# PP_2536 (Glutathione S-transferase family protein), Pseudomonas putida

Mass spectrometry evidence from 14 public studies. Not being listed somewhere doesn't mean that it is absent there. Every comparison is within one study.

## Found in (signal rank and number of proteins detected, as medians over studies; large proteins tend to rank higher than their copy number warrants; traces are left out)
cultured cells — rank 1000 of 2000 (14 studies, middle half 900 to 1200)

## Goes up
CRISPRi of PP_0813, PP_0815, PP_1317 vs control strain, in Pseudomonas putida KT2440 isoprenol-producing CRISPRi strains: 2.9× (n=3)
0.2 mM NaF vs no NaF in crcB deletion, in Pseudomonas putida KT2440 cells in early exponential growth: 1.8× (n=3)

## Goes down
gacA deletion vs parent strain, in engineered Pseudomonas putida KT2440 strain 2162 cells: 3.4× (n=4)
CRISPRi PP_0751+PP_4191 vs control strain, in Pseudomonas putida KT2440 CRISPRi strains engineered for isoprenol production: 1.9× (n=3)
acetate-evolved clone vs parental strain, both grown in 100 mM acetate, in genome-reduced Pseudomonas putida KT2440 SEM1.4 cells grown on acetate minimal medium: quantified only in Parental (n=4)